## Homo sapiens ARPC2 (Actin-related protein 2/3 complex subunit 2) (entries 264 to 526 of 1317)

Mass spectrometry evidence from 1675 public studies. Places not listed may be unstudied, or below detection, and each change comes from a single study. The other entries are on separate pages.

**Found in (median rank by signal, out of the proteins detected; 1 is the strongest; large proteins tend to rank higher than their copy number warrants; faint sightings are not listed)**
* urothelial tumor cells — no. 340 of 3700 (1 study)
* fibroblastic foci — no. 250 of 2000 (2 studies, 220 to 270)
* HBEC3-KT cells — no. 380 of 4600 (1 study)
* Flp-In 293 cells — no. 480 of 7700 (1 study)
* occipital artery — no. 360 of 4200 (1 study)
* QH cells — no. 330 of 3500 (1 study)
* iPSC-derived myoblasts — no. 420 of 5700 (1 study)
* podocytes — no. 290 of 2700 (2 studies, 160 to 420)
* dermal lymphatic endothelial cells — no. 380 of 4600 (1 study)
* dentate gyrus — no. 390 of 4900 (1 study)
* choroid plexus organoids — no. 450 of 6300 (1 study)
* pericytes (Homo sapiens with Human immunodeficiency virus 1 with Severe acute respiratory syndrome coronavirus 2) — no. 450 of 6500 (1 study)
* cholangiocytes — no. 490 of 7500 (1 study)
* bile duct — no. 380 of 4600 (1 study)
* lung alveoli — no. 230 of 1700 (1 study)
* Hep3B2.1-7 cells — no. 460 of 6600 (1 study)
* OECM-1 cells — no. 470 of 6700 (1 study)
* U937 cells — no. 420 of 5400 (6 studies, 350 to 750)
* QBI-293 cells — no. 480 of 7000 (1 study)
* glomerulus — no. 230 of 1600 (6 studies, 130 to 340)
* tumor-associated macrophages — no. 390 of 4700 (2 studies, 110 to 680)
* SUM159PT cells — no. 430 of 5600 (5 studies, 260 to 1000)
* MOLM-13 cells — no. 400 of 4800 (4 studies, 290 to 560)
* NCI-H1975 cells — no. 430 of 5500 (2 studies, 320 to 540)
* KM12SM cells — no. 470 of 6700 (1 study)
* HFFF-TERT fibroblasts (Homo sapiens with Human betaherpesvirus 5) — no. 490 of 7000 (2 studies, 340 to 630)
* colorectal cancer organoids — no. 400 of 4600 (4 studies, 240 to 470)
* BLM cells — no. 520 of 7700 (1 study)
* umbilical vein endothelial cells — no. 380 of 4100 (6 studies, 310 to 720)
* SK-N-SH cells (Homo sapiens with West Nile virus) — no. 330 of 3200 (1 study)
* HPAF-II cells — no. 370 of 3800 (2 studies, 360 to 380)
* sputum — no. 220 of 1400 (4 studies, 120 to 270)
* MDA-MB-468 cells — no. 440 of 5600 (5 studies, 340 to 910)
* SK-MEL-2 cells — no. 480 of 6600 (1 study)
* SNU-387 cells — no. 470 of 6300 (2 studies, 440 to 510)
* A549 cells (Homo sapiens with Influenza A virus) — no. 500 of 7100 (4 studies, 440 to 640)
* EGI-1 cells — no. 460 of 5800 (1 study)
* HT-1080 cells — no. 420 of 5000 (5 studies, 310 to 510)
* U-87 MG cells — no. 430 of 5200 (4 studies, 270 to 520)
* renal proximal tubular epithelial cells — no. 520 of 7500 (1 study)
* bronchial epithelial cells — no. 370 of 3700 (3 studies, 200 to 920)
* KURAMOCHI cells — no. 430 of 5100 (1 study)
* astrocytes (Homo sapiens with Severe acute respiratory syndrome coronavirus 2) — no. 450 of 5600 (1 study)
* Caco-2 cells (Homo sapiens with Severe acute respiratory syndrome coronavirus 2) — no. 430 of 5100 (4 studies, 310 to 1200)
* A-498 cells — no. 440 of 5300 (2 studies, 430 to 460)
* olfactory mucosa — no. 350 of 3300 (1 study)
* cortical organoids — no. 420 of 4800 (5 studies, 320 to 770)
* SK-N-SH cells (Homo sapiens with Japanese encephalitis virus) — no. 340 of 3200 (1 study)
* acute myeloid leukemia cells — no. 400 of 4300 (1 study)
* Calu-3 cells — no. 530 of 7400 (2 studies, 460 to 600)
* dermal microvascular endothelial cells — no. 500 of 6700 (2 studies, 410 to 590)
* ovarian carcinoma — no. 410 of 4400 (1 study)
* renal proximal tubular epithelial cells (Homo sapiens with BK polyomavirus) — no. 530 of 7500 (1 study)
* middle temporal gyrus — no. 350 of 3200 (1 study)
* GP2d cells — no. 480 of 6200 (1 study)
* ACHN cells — no. 360 of 3400 (1 study)
* wound fluid — no. 170 of 750 (1 study)
* epidermis of skin equivalent — no. 380 of 3700 (1 study)
* tumor pericytes — no. 470 of 5600 (1 study)
* KG-1a cells — no. 490 of 6000 (1 study)
* temporal cortex — no. 440 of 4800 (2 studies, 350 to 530)
* MM.1S cells — no. 480 of 5600 (8 studies, middle half 390 to 510)
* esophageal epithelium — no. 320 of 2500 (1 study)
* MFM223 and MDA-MB-231 cells — no. 530 of 6900 (1 study)
* OE33 cells — no. 430 of 4600 (2 studies, 370 to 500)
* cervical squamous cell carcinoma cells — no. 510 of 6300 (1 study)
* lung — no. 360 of 3100 (11 studies, middle half 270 to 450)
* OKF6/TERT1 cells — no. 420 of 4100 (1 study)
* bone marrow — no. 400 of 3800 (2 studies, 340 to 460)
* DAOY cells — no. 500 of 5900 (2 studies, 490 to 510)
* SH-SY5Y cells — no. 550 of 7100 (16 studies, middle half 440 to 630)
* cytotrophoblast progenitor cells — no. 350 of 2900 (1 study)
* PC-3 cells — no. 500 of 5800 (10 studies, middle half 400 to 700)
* bone marrow plasma cells — no. 460 of 4900 (2 studies, 340 to 580)
* ECRF24 cells — no. 380 of 3300 (1 study)
* MOLT-16 cells — no. 380 of 3400 (1 study)
* brainstem — no. 420 of 4000 (1 study)
* jejunal enterocytes — no. 520 of 6200 (1 study)
* A673 cells — no. 510 of 5900 (2 studies, 480 to 540)
* NCI-H1568 cells — no. 560 of 7200 (1 study)
* LNCaP AI cells — no. 550 of 6700 (1 study)
* colon — no. 440 of 4300 (8 studies, middle half 260 to 490)
* gingival crevicular fluid — no. 200 of 880 (1 study)
* olfactory bulb — no. 370 of 3000 (2 studies, 340 to 390)
* aortic valve — no. 410 of 3800 (1 study)
* BT-474 cells — no. 510 of 5800 (4 studies, 280 to 890)
* DU145 cells — no. 530 of 6200 (2 studies, 480 to 580)
* ocular surface — no. 270 of 1600 (1 study)
* HFFF2 cells — no. 550 of 6700 (1 study)
* T24 cells — no. 450 of 4400 (4 studies, 190 to 610)
* hESC-derived organoids — no. 570 of 7200 (1 study)
* premotor cortex — no. 410 of 3700 (1 study)
* pericytes (Homo sapiens with Severe acute respiratory syndrome coronavirus 2) — no. 550 of 6500 (1 study)
* patient-derived glioblastoma cells — no. 440 of 4100 (1 study)
* iPSC-derived midbrain dopaminergic neurons — no. 560 of 6800 (2 studies, 460 to 660)
* infrarenal aorta — no. 330 of 2300 (1 study)
* LN-229 cells — no. 300 of 2000 (2 studies, 200 to 400)
* SCC61 cells — no. 390 of 3300 (1 study)
* RCC4 cells — no. 540 of 6300 (1 study)
* astrocytes (Homo sapiens with Human immunodeficiency virus 1 with Severe acute respiratory syndrome coronavirus 2) — no. 510 of 5600 (1 study)
* ALL-SIL cells — no. 390 of 3300 (1 study)
* SK-N-SH cells — no. 400 of 3300 (1 study)
* drain fluid — no. 260 of 1500 (1 study)
* tear fluid — no. 360 of 2700 (6 studies, 180 to 470)
* medulloblastoma tumor — no. 630 of 8300 (1 study)
* ABC-1 cells — no. 400 of 3300 (1 study)
* JSQ-3 cells — no. 400 of 3300 (1 study)
* HEL92.1.7 cells — no. 530 of 5800 (1 study)
* articular chondrocytes — no. 440 of 4000 (2 studies, 400 to 480)
* ME-1 cells — no. 530 of 5800 (1 study)
* bronchoalveolar lavage fluid — no. 300 of 1800 (5 studies, 210 to 770)
* LPS141 cells — no. 570 of 6600 (1 study)
* menstrual blood-derived mesenchymal stem cells — no. 250 of 1300 (1 study)
* LM2 cells — no. 610 of 7400 (1 study)
* epidermal keratinocytes — no. 380 of 2900 (3 studies, 370 to 400)
* RPE1 cells — no. 390 of 3000 (5 studies, 140 to 520)
* midbrain organoids — no. 470 of 4400 (2 studies, 460 to 480)
* AGS cells — no. 520 of 5300 (3 studies, 420 to 580)
* HCC827 cells — no. 480 of 4500 (2 studies, 350 to 600)
* hippocampus — no. 460 of 4100 (4 studies, 320 to 1100)
* myotubes — no. 360 of 2500 (3 studies, 240 to 930)
* mature scar — no. 270 of 1400 (1 study)
* liver spheroids — no. 550 of 5900 (1 study)
* A431/CCKBR cells — no. 430 of 3500 (1 study)
* sensorimotor cortex — no. 410 of 3200 (1 study)
* SK-OV-3 cells — no. 480 of 4400 (4 studies, 300 to 1100)
* SNU-C5 cells (Homo sapiens with Escherichia coli) — no. 690 of 9100 (1 study)
* brain — no. 500 of 4700 (5 studies, 310 to 890)
* UT-7 cells — no. 560 of 5900 (1 study)
* cerebral organoids — no. 550 of 5700 (8 studies, middle half 500 to 600)
* SCC13 cells — no. 480 of 4400 (1 study)
* Panc 10.05 cells — no. 540 of 5500 (1 study)
* frontal cortex — no. 430 of 3500 (6 studies, 300 to 1000)
* medulloblastoma — no. 640 of 7700 (2 studies, 610 to 670)
* HCCLM3 cells — no. 560 of 5800 (1 study)
* SET-2 cells — no. 560 of 5900 (1 study)
* HUVEC-CS cells — no. 560 of 5900 (1 study)
* HMEC-1 cells — no. 420 of 3300 (1 study)
* A549 cells (Homo sapiens with Simian adenovirus Y25 with Severe acute respiratory syndrome coronavirus 2) — no. 590 of 6400 (1 study)
* RERF-LC-KJ cells — no. 420 of 3300 (1 study)
* BT-549 cells — no. 570 of 5900 (4 studies, 420 to 740)
* HCC1937 cells — no. 470 of 4100 (1 study)
* PC-3 and PC-3M cells — no. 380 of 2600 (1 study)
* keratinocytes — no. 470 of 4100 (6 studies, 240 to 700)
* MCF-7 cells — no. 480 of 4200 (36 studies, middle half 410 to 840)
* temporal artery — no. 480 of 4200 (1 study)
* A549 cells — no. 590 of 6200 (31 studies, middle half 460 to 830)
* mural thrombus — no. 310 of 1700 (1 study)
* neuroepithelial stem cells — no. 420 of 3200 (1 study)
* ileum — no. 440 of 3500 (1 study)
* SK-MEL-28 cells — no. 620 of 7000 (2 studies, 320 to 920)
* fibroblasts (Homo sapiens with human cytomegalovirus) — no. 610 of 6600 (1 study)
* stem cell-derived cerebral organoids — no. 560 of 5600 (1 study)
* nasal mucosa — no. 370 of 2400 (2 studies, 350 to 400)
* CCRF-CEM cells — no. 460 of 3600 (1 study)
* PNT1A cells — no. 550 of 5300 (1 study)
* Ewing sarcoma xenograft tumors (Homo sapiens with Mus musculus) — no. 570 of 5600 (1 study)
* teratoma — no. 450 of 3400 (1 study)
* pancreas — no. 520 of 4500 (5 studies, 310 to 740)
* endometrium — no. 480 of 4000 (1 study)
* U251 cells — no. 560 of 5400 (3 studies, 270 to 580)
* iPSC-derived neurons — no. 630 of 6800 (6 studies, 370 to 1400)
* ES-2 cells — no. 530 of 4800 (1 study)
* iPSC-derived podocytes — no. 450 of 3400 (1 study)
* A549-hACE2 cells — no. 630 of 6700 (1 study)
* HSMM-C3 cells — no. 490 of 4100 (1 study)
* glioma stem cells — no. 650 of 7000 (3 studies, 540 to 830)
* 1BR3-hTERT cells — no. 660 of 7400 (1 study)
* lens — no. 230 of 880 (2 studies, 120 to 330)
* coronary artery smooth muscle cells — no. 460 of 3600 (2 studies, 460 to 470)
* uterine fluid — no. 380 of 2400 (1 study)
* RD cells — no. 680 of 7700 (2 studies, 580 to 790)
* A549-hACE2 cells (Homo sapiens with Severe acute respiratory syndrome coronavirus 2) — no. 640 of 6700 (1 study)
* NCI-H2030 cells — no. 580 of 5600 (2 studies, 450 to 720)
* glomeruli — no. 270 of 1200 (4 studies, 170 to 420)
* cortical plate — no. 400 of 2600 (1 study)
* ascending colon — no. 370 of 2300 (1 study)
* Kasumi-1 cells — no. 520 of 4500 (3 studies, 370 to 600)
* KGN cells — no. 500 of 4100 (3 studies, 300 to 580)
* aortic smooth muscle cells — no. 570 of 5300 (1 study)
* colon organoids — no. 450 of 3300 (3 studies, 360 to 480)
* 2-cell embryo — no. 610 of 6100 (1 study)
* oral squamous cell carcinoma — no. 530 of 4600 (1 study)
* granulosa cells — no. 500 of 4000 (4 studies, 330 to 760)
* iPSC-derived neural cells — no. 720 of 8300 (1 study)
* LX-2 cells — no. 680 of 7300 (2 studies, 540 to 810)
* luminal progenitor cells — no. 600 of 5800 (1 study)
* brown adipocytes — no. 440 of 3100 (1 study)
* JHOC-5 cells — no. 660 of 6900 (2 studies, 600 to 710)
* pancreatic cancer cell lines — no. 470 of 3500 (1 study)
* OPM-2 cells — no. 720 of 8100 (1 study)
* NIH:OVCAR-3 cells — no. 560 of 4900 (1 study)
* A549 cells (Homo sapiens with Human adenovirus C serotype 5) — no. 600 of 5600 (1 study)
* prostate cancer organoids — no. 670 of 7100 (1 study)
* low-grade serous ovarian carcinoma cell lines — no. 590 of 5500 (1 study)
* SNU-C5 cells — no. 710 of 8000 (1 study)
* placenta — no. 320 of 1600 (3 studies, 170 to 570)
* intrahepatic cholangiocarcinoma cell lines — no. 410 of 2700 (1 study)
* glioblastoma — no. 470 of 3400 (8 studies, middle half 390 to 740)
* Jurkat cells — no. 600 of 5600 (19 studies, middle half 540 to 720)
* A431 cells — no. 630 of 6200 (4 studies, 620 to 970)
* RT-112 cells — no. 410 of 2600 (2 studies, 260 to 550)
* kidney tubulointerstitium — no. 660 of 6800 (1 study)
* HMy2.C1R cells — no. 710 of 7700 (1 study)
* PEER cells — no. 470 of 3400 (1 study)
* retinal pigment epithelium — no. 680 of 7100 (1 study)
* Flp-In T-REx 293 cells — no. 740 of 8300 (1 study)
* H4 cells — no. 580 of 5100 (1 study)
* NCI-H1650 cells — no. 470 of 3300 (1 study)
* tonsil — no. 490 of 3600 (2 studies, 450 to 520)
* OCI cells — no. 440 of 2900 (1 study)
* MCF10A cells — no. 550 of 4500 (10 studies, middle half 460 to 630)
* MRC-5 cells (Homo sapiens with Simian adenovirus Y25 with Severe acute respiratory syndrome coronavirus 2) — no. 630 of 5900 (1 study)
* MOLT-4 cells — no. 610 of 5600 (2 studies, 520 to 700)
* SF188 cells — no. 430 of 2800 (1 study)
* iPSC-derived astrocytes — no. 680 of 6800 (4 studies, 280 to 1000)
* ChiPS4 cells — no. 510 of 3900 (1 study)
* gastric cancer cell lines — no. 710 of 7500 (1 study)
* Panc-1 cells — no. 620 of 5600 (8 studies, middle half 590 to 690)
* cerebellum — no. 500 of 3700 (5 studies, 390 to 980)
* 293T cells (Homo sapiens with Severe acute respiratory syndrome coronavirus 2) — no. 720 of 7600 (1 study)
* uterosacral ligament — no. 240 of 870 (1 study)
* MDA-MB-231 cells — no. 540 of 4100 (40 studies, middle half 380 to 630)
* surgical drain fluid — no. 340 of 1700 (1 study)
* thrombus — no. 350 of 1800 (2 studies, 100 to 600)
* stem cell-derived islets — no. 570 of 4700 (1 study)
* triple-negative breast cancer cells — no. 400 of 2300 (1 study)
* sonicate fluid — no. 360 of 1900 (2 studies, 270 to 450)
* dorsolateral prefrontal cortex — no. 440 of 2800 (1 study)
* gastric tumor tissue — no. 320 of 1500 (1 study)
* pancreatic stellate cells — no. 430 of 2600 (2 studies, 420 to 430)
* LP-1 cells — no. 760 of 8100 (1 study)
* skull bone marrow — no. 550 of 4300 (1 study)
* bile — no. 380 of 2000 (2 studies, 320 to 430)
* RD cells (Homo sapiens with Enterovirus A71) — no. 430 of 2600 (1 study)
* OCI-Ly1 cells — no. 750 of 7900 (1 study)
* H1299 cells — no. 720 of 7300 (3 studies, 150 to 840)
* skin — no. 420 of 2400 (14 studies, middle half 320 to 500)
* IMR-90 cells — no. 730 of 7500 (1 study)
* epidermis — no. 390 of 2100 (4 studies, 300 to 450)
* gastric tumor stroma — no. 340 of 1500 (1 study)
* MelJuSo cells — no. 610 of 5000 (2 studies, 540 to 670)
* PSN1 cells — no. 810 of 8900 (1 study)
* pancreatic islets — no. 580 of 4700 (3 studies, 420 to 810)
* SQ20B cells — no. 490 of 3200 (1 study)
* CaOV3 cells — no. 610 of 5000 (1 study)
* SW620 cells — no. 610 of 5000 (6 studies, 320 to 890)
* 2102Ep cells — no. 490 of 3200 (1 study)
* vertebral bone marrow — no. 240 of 760 (1 study)
* dermis — no. 410 of 2300 (3 studies, 220 to 500)
* SGBS preadipocytes — no. 440 of 2600 (1 study)
* MIA PaCa-2 cells — no. 620 of 5100 (13 studies, middle half 560 to 770)
* amnion — no. 400 of 2100 (1 study)
* HFFF-TERT fibroblasts (Homo sapiens with human cytomegalovirus) — no. 660 of 5800 (1 study)
* LM3 cells — no. 640 of 5300 (1 study)
* trophectoderm-like cells — no. 820 of 8600 (1 study)
* jejunal mucosa — no. 710 of 6400 (1 study)
* HEK293 Flp-In cells — no. 810 of 8400 (1 study)
* iPSC-derived skeletal muscle cells — no. 300 of 1200 (1 study)
* meninges — no. 470 of 2800 (2 studies, 360 to 570)
* Huh7 cells — no. 740 of 6900 (13 studies, middle half 640 to 820)
* A375 cells — no. 680 of 5800 (15 studies, middle half 510 to 920)
* germinal vesicle oocytes — no. 700 of 6000 (1 study)